Proteome of goblet cells microdissected from human colon organoids grown in vitro (1 to 502 of 7532)

Human colon organoids are three-dimensional epithelial cultures grown from adult intestinal stem cells. Goblet cells, which make and secrete mucus, were identified in organoid sections by AI-guided image classification. They were then isolated by laser microdissection and their proteins measured by mass spectrometry.

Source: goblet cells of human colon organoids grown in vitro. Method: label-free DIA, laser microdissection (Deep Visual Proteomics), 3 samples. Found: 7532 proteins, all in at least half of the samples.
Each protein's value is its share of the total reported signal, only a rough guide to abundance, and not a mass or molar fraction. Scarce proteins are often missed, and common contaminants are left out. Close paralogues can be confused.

H2BC18/H2BC9, Histone H2B type 2-F | 3.2%
KRT19, Keratin, type I cytoskeletal 19 | 2.6%
KRT8, Keratin, type II cytoskeletal 8 | 2.4%
H2AC11/H2AC7/H2AC12/…, Histone H2A type 1 | 1.9%
ACTG1, Actin, cytoplasmic 2 | 1.9%
KRT18, Keratin, type I cytoskeletal 18 | 1%
PKM, Pyruvate kinase PKM | 0.98%
FABP1, Fatty acid-binding protein, liver | 0.95%
EEF1A1, Elongation factor 1-alpha 1 | 0.86%
FCGBP, IgGFc-binding protein | 0.85%
H4C1, Histone H4 | 0.85%
TUBA4A, Tubulin alpha-4A chain | 0.76%
LGALS4, Galectin-4 | 0.74%
H3-3A, Histone H3.3 | 0.7%
GAPDH, Glyceraldehyde-3-phosphate dehydrogenase | 0.63%
AGR2, Anterior gradient protein 2 homolog | 0.62%
H3-7, Histone H3-7 | 0.62%
S100A6, Protein S100-A6 | 0.54%
UBC, Polyubiquitin-C | 0.54%
TUBB4B, Tubulin beta-4B chain | 0.53%
LDHA, L-lactate dehydrogenase A chain | 0.51%
HSPA8, Heat shock cognate 71 kDa protein | 0.5%
ALDOA, Fructose-bisphosphate aldolase A | 0.49%
ENO1, Alpha-enolase | 0.47%
CLCA1, Calcium-activated chloride channel regulator 1 | 0.47%
LGALS3, Galectin-3 | 0.45%
H1-4, Histone H1.4 | 0.44%
TRAP1, Heat shock protein 75 kDa, mitochondrial | 0.42%
PPIA, Peptidyl-prolyl cis-trans isomerase A | 0.4%
TUBB, Tubulin beta chain | 0.4%
YWHAE, 14-3-3 protein epsilon | 0.39%
HSP90AB1, Heat shock protein HSP 90-beta | 0.37%
KRT20, Keratin, type I cytoskeletal 20 | 0.37%
TUBA1A, Tubulin alpha-1A chain | 0.35%
CALM2, Calmodulin-2 | 0.34%
HSP90AA1, Heat shock protein HSP 90-alpha | 0.3%
ATP5F1B, ATP synthase F(1) complex subunit beta, mitochondrial | 0.29%
HSPA5, Endoplasmic reticulum chaperone BiP | 0.28%
HSPD1, 60 kDa heat shock protein, mitochondrial | 0.27%
PRDX1, Peroxiredoxin-1 | 0.26%
HNRNPA2B1, Heterogeneous nuclear ribonucleoproteins A2/B1 | 0.25%
H1-5, Histone H1.5 | 0.25%
MYH9, Myosin-9 | 0.25%
OLFM4, Olfactomedin-4 | 0.24%
ATP5F1A, ATP synthase F(1) complex subunit alpha, mitochondrial | 0.23%
ANXA2, Annexin A2 | 0.23%
ACTN4, Alpha-actinin-4 | 0.23%
TXN, Thioredoxin | 0.23%
EEF2, Elongation factor 2 | 0.22%
FASN, Fatty acid synthase | 0.22%
IDH1, Isocitrate dehydrogenase [NADP] cytoplasmic | 0.22%
CKB, Creatine kinase B-type | 0.22%
GPI, Glucose-6-phosphate isomerase | 0.22%
HNRNPA1, Heterogeneous nuclear ribonucleoprotein A1 | 0.21%
PFN1, Profilin-1 | 0.21%
PRDX5, Peroxiredoxin-5, mitochondrial | 0.2%
MYL6, Myosin light polypeptide 6 | 0.2%
NPM1, Nucleophosmin | 0.2%
PGK1, Phosphoglycerate kinase 1 | 0.2%
HSPA6, Heat shock 70 kDa protein 6 | 0.19%
PIGR, Polymeric immunoglobulin receptor | 0.19%
LDHB, L-lactate dehydrogenase B chain | 0.19%
RPL27A, Large ribosomal subunit protein uL15 | 0.18%
RPS8, Small ribosomal subunit protein eS8 | 0.18%
HSPE1, 10 kDa heat shock protein, mitochondrial | 0.18%
PRDX2, Peroxiredoxin-2 | 0.18%
NCL, Nucleolin | 0.18%
RPL8, Large ribosomal subunit protein uL2 | 0.17%
VIL1, Villin-1 | 0.17%
CFL1, Cofilin-1 | 0.17%
S100A10, Protein S100-A10 | 0.17%
HMGCS2, Hydroxymethylglutaryl-CoA synthase, mitochondrial | 0.16%
NME1, Nucleoside diphosphate kinase A | 0.16%
EEF1G, Elongation factor 1-gamma | 0.16%
GSN, Gelsolin | 0.16%
YWHAZ, 14-3-3 protein zeta/delta | 0.15%
HSP90B1, Endoplasmin | 0.15%
RPS4X, Small ribosomal subunit protein eS4, X isoform | 0.15%
RPL7, Large ribosomal subunit protein uL30 | 0.15%
YWHAG, 14-3-3 protein gamma | 0.15%
TKT, Transketolase | 0.15%
LMNA, Prelamin-A/C | 0.14%
RPSA, Small ribosomal subunit protein uS2 | 0.14%
PDIA3, Protein disulfide-isomerase A3 | 0.14%
SRSF3, Serine/arginine-rich splicing factor 3 | 0.14%
HNRNPK, Heterogeneous nuclear ribonucleoprotein K | 0.14%
S100A4, Protein S100-A4 | 0.14%
RAN, GTP-binding nuclear protein Ran | 0.14%
TPM3, Tropomyosin alpha-3 chain | 0.14%
HSPA9, Stress-70 protein, mitochondrial | 0.13%
ATP1A1, Sodium/potassium-transporting ATPase subunit alpha-1 | 0.13%
ALDH2, Aldehyde dehydrogenase, mitochondrial | 0.13%
AHNAK, Neuroblast differentiation-associated protein AHNAK | 0.13%
RPS3, Small ribosomal subunit protein uS3 | 0.13%
TPI1, Triosephosphate isomerase | 0.13%
RPL23A, Large ribosomal subunit protein uL23 | 0.13%
RPL18, Large ribosomal subunit protein eL18 | 0.13%
RPL15, Large ribosomal subunit protein eL15 | 0.12%
RPS26, Small ribosomal subunit protein eS26 | 0.12%
SLC25A5, ADP/ATP translocase 2 | 0.12%
HNRNPC, Heterogeneous nuclear ribonucleoproteins C1/C2 | 0.12%
TAGLN2, Transgelin-2 | 0.12%
PHB1, Prohibitin 1 | 0.12%
CKMT1A, Creatine kinase U-type, mitochondrial | 0.12%
MDH2, Malate dehydrogenase, mitochondrial | 0.11%
GMDS, GDP-mannose 4,6 dehydratase | 0.11%
HNRNPU, Heterogeneous nuclear ribonucleoprotein U | 0.11%
RPS9, Small ribosomal subunit protein uS4 | 0.11%
PSMA1, Proteasome subunit alpha type-1 | 0.11%
RACK1, Small ribosomal subunit protein RACK1 | 0.11%
ACAT2, Acetyl-CoA acetyltransferase, cytosolic | 0.11%
RPS2, Small ribosomal subunit protein uS5 | 0.11%
EIF4A1, Eukaryotic initiation factor 4A-I | 0.11%
KHDRBS1, KH domain-containing, RNA-binding, signal transduction-associated protein 1 | 0.11%
RPL13, Large ribosomal subunit protein eL13 | 0.11%
AHCY, Adenosylhomocysteinase | 0.11%
ALDOC, Fructose-bisphosphate aldolase C | 0.11%
RPL7A, Large ribosomal subunit protein eL8 | 0.11%
EEF1B2, Elongation factor 1-beta | 0.11%
SLC12A2, Solute carrier family 12 member 2 | 0.1%
RPL4, Large ribosomal subunit protein uL4 | 0.1%
RPS3A, Small ribosomal subunit protein eS1 | 0.1%
RPS25, Small ribosomal subunit protein eS25 | 0.1%
RPL10A, Large ribosomal subunit protein uL1 | 0.1%
FLNB, Filamin-B | 0.1%
MYL12A, Myosin regulatory light chain 12A | 0.1%
MYH14, Myosin-14 | 0.1%
HNRNPD, Heterogeneous nuclear ribonucleoprotein D0 | 0.1%
TPM4, Tropomyosin alpha-4 chain | 0.099%
EEF1D, Elongation factor 1-delta | 0.099%
FABP5, Fatty acid-binding protein 5 | 0.099%
P4HB, Protein disulfide-isomerase | 0.099%
RPLP2, Large ribosomal subunit protein P2 | 0.099%
CS, Citrate synthase, mitochondrial | 0.098%
SFPQ, Splicing factor, proline- and glutamine-rich | 0.098%
DSP, Desmoplakin | 0.098%
TUFM, Elongation factor Tu, mitochondrial | 0.097%
MT-CO2, Cytochrome c oxidase subunit 2 | 0.097%
EIF5A, Eukaryotic translation initiation factor 5A-1 | 0.096%
ACLY, ATP-citrate synthase | 0.096%
FUS, RNA-binding protein FUS | 0.095%
SHMT2, Serine hydroxymethyltransferase, mitochondrial | 0.094%
RPL29, Large ribosomal subunit protein eL29 | 0.094%
MUC2, Mucin-2 | 0.094%
S100A11, Protein S100-A11 | 0.093%
TSPAN8, Tetraspanin-8 | 0.093%
FDPS, Farnesyl pyrophosphate synthase | 0.092%
HSPA1A/HSPA1B, Heat shock 70 kDa protein 1A | 0.091%
RPL27, Large ribosomal subunit protein eL27 | 0.09%
SRSF2, Serine/arginine-rich splicing factor 2 | 0.09%
CLTC, Clathrin heavy chain 1 | 0.089%
PLS1, Plastin-1 | 0.089%
WDR1, WD repeat-containing protein 1 | 0.088%
MVP, Major vault protein | 0.088%
RPS13, Small ribosomal subunit protein uS15 | 0.087%
RPL17, Large ribosomal subunit protein uL22 | 0.086%
RPL19, Large ribosomal subunit protein eL19 | 0.086%
UQCRC1, Cytochrome b-c1 complex subunit 1, mitochondrial | 0.086%
RPS14, Small ribosomal subunit protein uS11 | 0.086%
DDX17, Probable ATP-dependent RNA helicase DDX17 | 0.086%
IDH2, Isocitrate dehydrogenase [NADP], mitochondrial | 0.085%
SRSF6, Serine/arginine-rich splicing factor 6 | 0.085%
ACAA2, 3-ketoacyl-CoA thiolase, mitochondrial | 0.085%
ARF1, ADP-ribosylation factor 1 | 0.085%
RPL12, Large ribosomal subunit protein uL11 | 0.085%
HSPB1, Heat shock protein beta-1 | 0.084%
RAB1A, Ras-related protein Rab-1A | 0.084%
PLEC, Plectin | 0.084%
EZR, Ezrin | 0.082%
UGDH, UDP-glucose 6-dehydrogenase | 0.082%
COPA, Coatomer subunit alpha | 0.082%
POSTN, Periostin | 0.081%
HNRNPA3, Heterogeneous nuclear ribonucleoprotein A3 | 0.081%
CCT3, T-complex protein 1 subunit gamma | 0.081%
PRDX3, Thioredoxin-dependent peroxide reductase, mitochondrial | 0.08%
COX5B, Cytochrome c oxidase subunit 5B, mitochondrial | 0.08%
RPL6, Large ribosomal subunit protein eL6 | 0.079%
GANAB, Neutral alpha-glucosidase AB | 0.079%
VCP, Transitional endoplasmic reticulum ATPase | 0.079%
GSTP1, Glutathione S-transferase P | 0.079%
HMGB1, High mobility group protein B1 | 0.078%
CLIC1, Chloride intracellular channel protein 1 | 0.078%
ACADVL, Very long-chain specific acyl-CoA dehydrogenase, mitochondrial | 0.077%
H2BC26, Histone H2B type 3-B | 0.077%
RPL35A, Large ribosomal subunit protein eL33 | 0.076%
RPS10, Small ribosomal subunit protein eS10 | 0.076%
RPS15A, Small ribosomal subunit protein uS8 | 0.075%
COX4I1, Cytochrome c oxidase subunit 4 isoform 1, mitochondrial | 0.075%
LGALS3BP, Galectin-3-binding protein | 0.075%
LMNB1, Lamin-B1 | 0.074%
NONO, Non-POU domain-containing octamer-binding protein | 0.074%
COX5A, Cytochrome c oxidase subunit 5A, mitochondrial | 0.073%
CLCA4, Calcium-activated chloride channel regulator 4 | 0.073%
RPS16, Small ribosomal subunit protein uS9 | 0.073%
RPS18, Small ribosomal subunit protein uS13 | 0.073%
XRCC5, X-ray repair cross-complementing protein 5 | 0.073%
DDX39B, Spliceosome RNA helicase DDX39B | 0.073%
CDH17, Cadherin-17 | 0.072%
JUP, Junction plakoglobin | 0.072%
DSG2, Desmoglein-2 | 0.072%
HADH, Hydroxyacyl-coenzyme A dehydrogenase, mitochondrial | 0.072%
LSS, Lanosterol synthase | 0.071%
PHB2, Prohibitin-2 | 0.071%
H2AZ1/H2AZ2, Histone H2A.Z | 0.071%
PPIB, Peptidyl-prolyl cis-trans isomerase B | 0.07%
COX6C, Cytochrome c oxidase subunit 6C | 0.07%
PGD, 6-phosphogluconate dehydrogenase, decarboxylating | 0.07%
SRSF7, Serine/arginine-rich splicing factor 7 | 0.07%
PABPC1, Polyadenylate-binding protein 1 | 0.069%
CTNNB1, Catenin beta-1 | 0.069%
SET, Protein SET | 0.069%
ITGA6, Integrin alpha-6 | 0.069%
ATP5F1D, ATP synthase F(1) complex subunit delta, mitochondrial | 0.069%
RPLP0, Large ribosomal subunit protein uL10 | 0.069%
LASP1, LIM and SH3 domain protein 1 | 0.069%
SUB1, Activated RNA polymerase II transcriptional coactivator p15 | 0.069%
CCT6A, T-complex protein 1 subunit zeta | 0.069%
ETFB, Electron transfer flavoprotein subunit beta | 0.068%
SLC25A3, Solute carrier family 25 member 3 | 0.068%
PEBP1, Phosphatidylethanolamine-binding protein 1 | 0.068%
CAPZA1, F-actin-capping protein subunit alpha-1 | 0.067%
PDCD6IP, Programmed cell death 6-interacting protein | 0.067%
PDIA6, Protein disulfide-isomerase A6 | 0.067%
CCT2, T-complex protein 1 subunit beta | 0.067%
SRP9, Signal recognition particle 9 kDa protein | 0.067%
UQCRFS1, Cytochrome b-c1 complex subunit Rieske, mitochondrial | 0.067%
DLST, Dihydrolipoyllysine-residue succinyltransferase component of 2-oxoglutarate dehydrogenase complex, mitochondrial | 0.066%
LYZ, Lysozyme C | 0.066%
PDIA4, Protein disulfide-isomerase A4 | 0.065%
RBMX, RNA-binding motif protein, X chromosome | 0.064%
CCT8, T-complex protein 1 subunit theta | 0.064%
ALDH1A1, Aldehyde dehydrogenase 1A1 | 0.064%
LRPPRC, Leucine-rich PPR motif-containing protein, mitochondrial | 0.064%
RPS20, Small ribosomal subunit protein uS10 | 0.064%
C1QBP, Complement component 1 Q subcomponent-binding protein, mitochondrial | 0.063%
GOT2, Aspartate aminotransferase, mitochondrial | 0.063%
RAC1, Ras-related C3 botulinum toxin substrate 1 | 0.063%
ALDH1B1, Aldehyde dehydrogenase X, mitochondrial | 0.063%
IQGAP1, Ras GTPase-activating-like protein IQGAP1 | 0.062%
TMED9, Transmembrane emp24 domain-containing protein 9 | 0.062%
SPTBN1, Spectrin beta chain, non-erythrocytic 1 | 0.062%
PPA1, Inorganic pyrophosphatase | 0.062%
HNRNPR, Heterogeneous nuclear ribonucleoprotein R | 0.062%
TCP1, T-complex protein 1 subunit alpha | 0.062%
DPYSL2, Dihydropyrimidinase-related protein 2 | 0.062%
SPTAN1, Spectrin alpha chain, non-erythrocytic 1 | 0.061%
STIP1, Stress-induced-phosphoprotein 1 | 0.061%
LMAN2, Vesicular integral-membrane protein VIP36 | 0.061%
PTMA, Prothymosin alpha | 0.061%
HSD17B4, Peroxisomal multifunctional enzyme type 2 | 0.061%
RPL26, Large ribosomal subunit protein uL24 | 0.061%
ARF4, ADP-ribosylation factor 4 | 0.061%
HINT1, Adenosine 5'-monophosphoramidase HINT1 | 0.061%
TST, Thiosulfate sulfurtransferase | 0.06%
HNRNPM, Heterogeneous nuclear ribonucleoprotein M | 0.06%
PAICS, Bifunctional phosphoribosylaminoimidazole carboxylase/phosphoribosylaminoimidazole succinocarboxamide synthetase | 0.06%
CCT4, T-complex protein 1 subunit delta | 0.06%
PCBP1, Poly(rC)-binding protein 1 | 0.06%
CAPZB, F-actin-capping protein subunit beta | 0.059%
RPS11, Small ribosomal subunit protein uS17 | 0.059%
TRIM28, Transcription intermediary factor 1-beta | 0.059%
ATP5PO, ATP synthase peripheral stalk subunit OSCP, mitochondrial | 0.059%
CAT, Catalase | 0.058%
LRRC59, Leucine-rich repeat-containing protein 59 | 0.058%
CANX, Calnexin | 0.058%
KPNB1, Importin subunit beta-1 | 0.058%
MIF, Macrophage migration inhibitory factor | 0.058%
YWHAB, 14-3-3 protein beta/alpha | 0.057%
ATP5F1C, ATP synthase F(1) complex subunit gamma, mitochondrial | 0.057%
PDLIM1, PDZ and LIM domain protein 1 | 0.057%
TRA2B, Transformer-2 protein homolog beta | 0.057%
ACTR2, Actin-related protein 2 | 0.056%
SSR1, Translocon-associated protein subunit alpha | 0.056%
GDI2, Rab GDP dissociation inhibitor beta | 0.056%
ALDH18A1, Delta-1-pyrroline-5-carboxylate synthase | 0.056%
RAB11B, Ras-related protein Rab-11B | 0.056%
MLEC, Malectin | 0.056%
PTBP1, Polypyrimidine tract-binding protein 1 | 0.056%
ETFA, Electron transfer flavoprotein subunit alpha, mitochondrial | 0.056%
GFPT1, Glutamine--fructose-6-phosphate aminotransferase [isomerizing] 1 | 0.055%
ARPC4, Actin-related protein 2/3 complex subunit 4 | 0.055%
RPL9, Large ribosomal subunit protein uL6 | 0.054%
RPL23, Large ribosomal subunit protein uL14 | 0.054%
EPB41L2, Band 4.1-like protein 2 | 0.054%
CTNNA1, Catenin alpha-1 | 0.054%
PSMA7, Proteasome subunit alpha type-7 | 0.053%
CCT5, T-complex protein 1 subunit epsilon | 0.053%
MGST2, Microsomal glutathione S-transferase 2 | 0.053%
NDRG1, Protein NDRG1 | 0.053%
RPL34, Large ribosomal subunit protein eL34 | 0.053%
RPL14, Large ribosomal subunit protein eL14 | 0.053%
SCD, Stearoyl-CoA desaturase | 0.052%
SH3TC2, SH3 domain and tetratricopeptide repeat-containing protein 2 | 0.052%
STMN1, Stathmin | 0.052%
SRI, Sorcin | 0.052%
MYL9, Myosin regulatory light polypeptide 9 | 0.052%
RPN1, Dolichyl-diphosphooligosaccharide--protein glycosyltransferase subunit 1 | 0.052%
EWSR1, RNA-binding protein EWS | 0.052%
REG4, Regenerating islet-derived protein 4 | 0.052%
TPM2, Tropomyosin beta chain | 0.052%
HADHB, Trifunctional enzyme subunit beta, mitochondrial | 0.051%
LBR, Delta(14)-sterol reductase LBR | 0.051%
AK2, Adenylate kinase 2, mitochondrial | 0.051%
GPA33, Cell surface A33 antigen | 0.051%
HNRNPAB, Heterogeneous nuclear ribonucleoprotein A/B | 0.051%
RPL13A, Large ribosomal subunit protein uL13 | 0.051%
RPL24, Large ribosomal subunit protein eL24 | 0.051%
DNM2, Dynamin-2 | 0.05%
VCL, Vinculin | 0.05%
AK3, GTP:AMP phosphotransferase AK3, mitochondrial | 0.05%
ATP5PD, ATP synthase peripheral stalk subunit d, mitochondrial | 0.05%
ARPC2, Actin-related protein 2/3 complex subunit 2 | 0.05%
SND1, Staphylococcal nuclease domain-containing protein 1 | 0.05%
SNRNP70, U1 small nuclear ribonucleoprotein 70 kDa | 0.049%
RBM14, RNA-binding protein 14 | 0.049%
TXNDC17, Thioredoxin domain-containing protein 17 | 0.049%
RAB15, Ras-related protein Rab-15 | 0.048%
SRSF1, Serine/arginine-rich splicing factor 1 | 0.048%
C3, Complement C3 | 0.048%
CYP51A1, Lanosterol 14-alpha demethylase | 0.048%
MACROH2A1, Core histone macro-H2A.1 | 0.048%
THBS1, Thrombospondin-1 | 0.048%
DHX9, ATP-dependent RNA helicase A | 0.048%
ACTN1, Alpha-actinin-1 | 0.048%
SDHA, Succinate dehydrogenase [ubiquinone] flavoprotein subunit, mitochondrial | 0.048%
AKR1C3, Aldo-keto reductase family 1 member C3 | 0.048%
DHCR7, 7-dehydrocholesterol reductase | 0.048%
HNRNPH1, Heterogeneous nuclear ribonucleoprotein H | 0.047%
DYNC1H1, Cytoplasmic dynein 1 heavy chain 1 | 0.047%
HNRNPL, Heterogeneous nuclear ribonucleoprotein L | 0.047%
SFN, 14-3-3 protein sigma | 0.047%
BSG, Basigin | 0.047%
PDHA1, Pyruvate dehydrogenase E1 component subunit alpha, somatic form, mitochondrial | 0.047%
BRD10, Uncharacterized bromodomain-containing protein 10 | 0.047%
BCAP31, B-cell receptor-associated protein 31 | 0.047%
PHGDH, D-3-phosphoglycerate dehydrogenase | 0.047%
RPS12, Small ribosomal subunit protein eS12 | 0.047%
DMBT1, Scavenger receptor cysteine-rich domain-containing protein DMBT1 | 0.046%
IMPDH2, Inosine-5'-monophosphate dehydrogenase 2 | 0.046%
HNRNPF, Heterogeneous nuclear ribonucleoprotein F | 0.046%
CDH1, Cadherin-1 | 0.046%
PFKP, ATP-dependent 6-phosphofructokinase, platelet type | 0.046%
VDAC2, Non-selective voltage-gated ion channel VDAC2 | 0.046%
FUBP1, Far upstream element-binding protein 1 | 0.046%
PARK7, Parkinson disease protein 7 | 0.046%
CCT7, T-complex protein 1 subunit eta | 0.046%
RPL5, Large ribosomal subunit protein uL18 | 0.046%
NACA, Nascent polypeptide-associated complex subunit alpha, muscle-specific form | 0.045%
GNG12, Guanine nucleotide-binding protein G(I)/G(S)/G(O) subunit gamma-12 | 0.045%
PSMC1, 26S proteasome regulatory subunit 4 | 0.045%
ADH5, Alcohol dehydrogenase class-3 | 0.045%
HDGF, Hepatoma-derived growth factor | 0.045%
SNRPD2, Small nuclear ribonucleoprotein Sm D2 | 0.045%
ATP5PB, ATP synthase peripheral stalk subunit b, mitochondrial | 0.045%
POF1B, Protein POF1B | 0.045%
DDOST, Dolichyl-diphosphooligosaccharide--protein glycosyltransferase 48 kDa subunit | 0.045%
KHSRP, Far upstream element-binding protein 2 | 0.045%
RPL3, Large ribosomal subunit protein uL3 | 0.045%
CHCHD2P9/CHCHD2, Putative coiled-coil-helix-coiled-coil-helix domain-containing protein CHCHD2P9, mitochondrial | 0.045%
PKP2, Plakophilin-2 | 0.045%
ACTR3, Actin-related protein 3 | 0.045%
SQOR, Sulfide:quinone oxidoreductase, mitochondrial | 0.044%
XRCC6, X-ray repair cross-complementing protein 6 | 0.044%
MTHFD1, C-1-tetrahydrofolate synthase, cytoplasmic | 0.044%
RRBP1, Ribosome-binding protein 1 | 0.044%
CSTB, Cystatin-B | 0.044%
IMMT, MICOS complex subunit MIC60 | 0.044%
TBCA, Tubulin-specific chaperone A | 0.044%
TMSB4X, Thymosin beta-4 | 0.044%
VDAC1, Non-selective voltage-gated ion channel VDAC1 | 0.044%
RPS7, Small ribosomal subunit protein eS7 | 0.044%
HSD17B10, 3-hydroxyacyl-CoA dehydrogenase type-2 | 0.043%
CMPK1, UMP-CMP kinase | 0.043%
EIF4G1, Eukaryotic translation initiation factor 4 gamma 1 | 0.043%
HNRNPDL, Heterogeneous nuclear ribonucleoprotein D-like | 0.043%
ATP5IF1, ATPase inhibitor, mitochondrial | 0.043%
FLNA, Filamin-A | 0.042%
ATIC, Bifunctional purine biosynthesis protein ATIC | 0.042%
MDH1, Malate dehydrogenase, cytoplasmic | 0.042%
ALDH7A1, Alpha-aminoadipic semialdehyde dehydrogenase | 0.042%
PYGB, Glycogen phosphorylase, brain form | 0.042%
NQO1, NAD(P)H dehydrogenase [quinone] 1 | 0.042%
HSD17B12, Very-long-chain 3-oxoacyl-CoA reductase | 0.042%
CALR, Calreticulin | 0.042%
VPS4B, Vacuolar protein sorting-associated protein 4B | 0.042%
DECR1, 2,4-dienoyl-CoA reductase [(3E)-enoyl-CoA-producing], mitochondrial | 0.042%
CYC1, Cytochrome c1, heme protein, mitochondrial | 0.042%
RPL11, Large ribosomal subunit protein uL5 | 0.041%
TMPO, Lamina-associated polypeptide 2, isoforms beta/gamma | 0.041%
PPP3CA, Protein phosphatase 3 catalytic subunit alpha | 0.041%
EBP, 3-beta-hydroxysteroid-Delta(8),Delta(7)-isomerase | 0.041%
CTTN, Src substrate cortactin | 0.041%
RPS6, Small ribosomal subunit protein eS6 | 0.041%
RAB5C, Ras-related protein Rab-5C | 0.041%
ACO2, Aconitate hydratase, mitochondrial | 0.041%
SERPINB1, Leukocyte elastase inhibitor | 0.041%
GNB1, Guanine nucleotide-binding protein G(I)/G(S)/G(T) subunit beta-1 | 0.041%
ARPC3, Actin-related protein 2/3 complex subunit 3 | 0.041%
ILF3, Interleukin enhancer-binding factor 3 | 0.041%
LMNB2, Lamin-B2 | 0.041%
COPB2, Coatomer subunit beta' | 0.041%
TXNDC5, Thioredoxin domain-containing protein 5 | 0.041%
HLA-A, HLA class I histocompatibility antigen, A alpha chain | 0.04%
FH, Fumarate hydratase, mitochondrial | 0.04%
CAPRIN1, Caprin-1 | 0.04%
CNDP2, Cytosolic non-specific dipeptidase | 0.04%
HADHA, Trifunctional enzyme subunit alpha, mitochondrial | 0.04%
NIPSNAP2, Protein NipSnap homolog 2 | 0.04%
GPX2, Glutathione peroxidase 2 | 0.04%
ETHE1, Persulfide dioxygenase ETHE1, mitochondrial | 0.04%
G3BP1, Ras GTPase-activating protein-binding protein 1 | 0.04%
DDX3X, ATP-dependent RNA helicase DDX3X | 0.04%
TMED10, Transmembrane emp24 domain-containing protein 10 | 0.04%
PA2G4, Proliferation-associated protein 2G4 | 0.04%
RPL22, Large ribosomal subunit protein eL22 | 0.039%
SLC25A1, Tricarboxylate transport protein, mitochondrial | 0.039%
SYNCRIP, Heterogeneous nuclear ribonucleoprotein Q | 0.039%
RPN2, Dolichyl-diphosphooligosaccharide--protein glycosyltransferase subunit 2 | 0.039%
PRIM1, DNA primase small subunit | 0.039%
PCBP2, Poly(rC)-binding protein 2 | 0.039%
PSMB1, Proteasome subunit beta type-1 | 0.039%
CAP1, Adenylyl cyclase-associated protein 1 | 0.039%
SORD, Sorbitol dehydrogenase | 0.039%
PSME1, Proteasome activator complex subunit 1 | 0.039%
MATR3, Matrin-3 | 0.039%
H2AC21, Histone H2A type 2-B | 0.039%
PKP3, Plakophilin-3 | 0.039%
PRKDC, DNA-dependent protein kinase catalytic subunit | 0.039%
CKAP4, Cytoskeleton-associated protein 4 | 0.039%
RPS15, Small ribosomal subunit protein uS19 | 0.039%
NME2, Nucleoside diphosphate kinase B | 0.039%
GNAI2, Guanine nucleotide-binding protein G(i) subunit alpha-2 | 0.039%
PRDX6, Peroxiredoxin-6 | 0.039%
PTGES3, Prostaglandin E synthase 3 | 0.038%
CD9, CD9 antigen | 0.038%
H1-0, Histone H1.0 | 0.038%
EPRS1, Bifunctional glutamate/proline--tRNA ligase | 0.038%
SELENBP1, Methanethiol oxidase | 0.038%
EIF4H, Eukaryotic translation initiation factor 4H | 0.038%
DIABLO, Diablo IAP-binding mitochondrial protein | 0.038%
TPM1, Tropomyosin alpha-1 chain | 0.038%
U2AF1, Splicing factor U2AF 35 kDa subunit | 0.038%
ELAVL1, ELAV-like protein 1 | 0.038%
ANXA11, Annexin A11 | 0.038%
LMAN1, Protein ERGIC-53 | 0.037%
RPL28, Large ribosomal subunit protein eL28 | 0.037%
NASP, Nuclear autoantigenic sperm protein | 0.037%
YWHAQ, 14-3-3 protein theta | 0.037%
OAT, Ornithine aminotransferase, mitochondrial | 0.037%
AKR1D1, Aldo-keto reductase family 1 member D1 | 0.037%
PSMA4, Proteasome subunit alpha type-4 | 0.037%
EIF4B, Eukaryotic translation initiation factor 4B | 0.037%
HMGA1, High mobility group protein HMG-I/HMG-Y | 0.036%
RPS5, Small ribosomal subunit protein uS7 | 0.036%
ACP1, Low molecular weight phosphotyrosine protein phosphatase | 0.036%
ATP5MG, ATP synthase F(0) complex subunit g, mitochondrial | 0.036%
LAMB1, Laminin subunit beta-1 | 0.036%
CTNND1, Catenin delta-1 | 0.036%
SEC24C, Protein transport protein Sec24C | 0.036%
RPL30, Large ribosomal subunit protein eL30 | 0.036%
HSP90AB4P, Putative heat shock protein HSP 90-beta 4 | 0.036%
U2SURP, U2 snRNP-associated SURP motif-containing protein | 0.035%
RPL18A, Large ribosomal subunit protein eL20 | 0.035%
HSP90AB2P, Putative heat shock protein HSP 90-beta 2 | 0.035%
SNU13, NHP2-like protein 1 | 0.035%
PGRMC1, Membrane-associated progesterone receptor component 1 | 0.035%
NANS, N-acetylneuraminate-9-phosphate synthase | 0.035%
ARHGDIA, Rho GDP-dissociation inhibitor 1 | 0.035%
DLAT, Dihydrolipoyllysine-residue acetyltransferase component of pyruvate dehydrogenase complex, mitochondrial | 0.035%
UBE2N, Ubiquitin-conjugating enzyme E2 N | 0.035%
RPLP1, Large ribosomal subunit protein P1 | 0.035%
PCK2, Phosphoenolpyruvate carboxykinase [GTP], mitochondrial | 0.035%
NARS1, Asparagine--tRNA ligase, cytoplasmic | 0.034%
MCM7, DNA replication licensing factor MCM7 | 0.034%
DDX5, Probable ATP-dependent RNA helicase DDX5 | 0.034%
ATP1B1, Sodium/potassium-transporting ATPase subunit beta-1 | 0.034%
FUBP3, Far upstream element-binding protein 3 | 0.034%
S100A14, Protein S100-A14 | 0.034%
PREP, Prolyl endopeptidase | 0.034%
PPP2R1A, Serine/threonine-protein phosphatase 2A 65 kDa regulatory subunit A alpha isoform | 0.034%
FDFT1, Squalene synthase | 0.034%
ANXA4, Annexin A4 | 0.034%
VPS26A, Vacuolar protein sorting-associated protein 26A | 0.034%
VTA1, Vacuolar protein sorting-associated protein VTA1 homolog | 0.034%
RANBP1, Ran-specific GTPase-activating protein | 0.034%
CAPN1, Calpain-1 catalytic subunit | 0.034%
ESD, S-formylglutathione hydrolase | 0.034%
LIMA1, LIM domain and actin-binding protein 1 | 0.034%
MAP4, Microtubule-associated protein 4 | 0.034%
ACTG2, Actin, gamma-enteric smooth muscle | 0.034%
SULT1A1, Sulfotransferase 1A1 | 0.034%
PSMB6, Proteasome subunit beta type-6 | 0.033%
GLUD1, Glutamate dehydrogenase 1, mitochondrial | 0.033%
RAB10, Ras-related protein Rab-10 | 0.033%
DYNLL1, Dynein light chain 1, cytoplasmic | 0.033%
PSMA5, Proteasome subunit alpha type-5 | 0.033%
SRSF9, Serine/arginine-rich splicing factor 9 | 0.033%
LONP1, Lon protease homolog, mitochondrial | 0.033%
NDUFA13, NADH dehydrogenase [ubiquinone] 1 alpha subcomplex subunit 13 | 0.033%
DLD, Dihydrolipoyl dehydrogenase, mitochondrial | 0.033%
RPL36, Large ribosomal subunit protein eL36 | 0.033%
PAPSS2, Bifunctional 3'-phosphoadenosine 5'-phosphosulfate synthase 2 | 0.033%

The profile closely resembles the other organoid cell populations, led by histones, keratins, actin and glycolytic enzymes. The colonocyte marker FABP1 ranks above the goblet-associated proteins FCGBP, AGR2 and CLCA1, so the microdissected material is not a pure goblet-cell population. The stem-cell-associated protein OLFM4 is also present at lower abundance.